== Gallus gallus Aldolase_II domain-containing protein (ADD3) ==

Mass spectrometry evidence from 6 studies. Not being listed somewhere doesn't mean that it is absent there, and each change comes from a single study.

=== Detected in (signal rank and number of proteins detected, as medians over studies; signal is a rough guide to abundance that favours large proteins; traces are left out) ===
bursa of Fabricius (Gallus gallus with Reticuloendotheliosis virus): #530 of 5600 (1 study)
brain: #1100 of 6300 (1 study)
midbrain: #1700 of 5800 (1 study)
chondrogenic micromass culture: #2800 of 5900 (1 study)
DT40 cells: #3500 of 6100 (1 study)

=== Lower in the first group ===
chondrogenic micromass cultures from chicken embryonic limb bud chondroprogenitor cells | day 15 vs day 1 of chondrogenic culture | 5.2x (n=3)
chondrogenic micromass cultures from chicken embryonic limb bud chondroprogenitor cells | day 6 vs day 1 of chondrogenic culture | 1.8x (n=3)

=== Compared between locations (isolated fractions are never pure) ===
Gallus gallus embryo cells | migrasomes (collagen) vs cell body | 1.7x higher (n=3)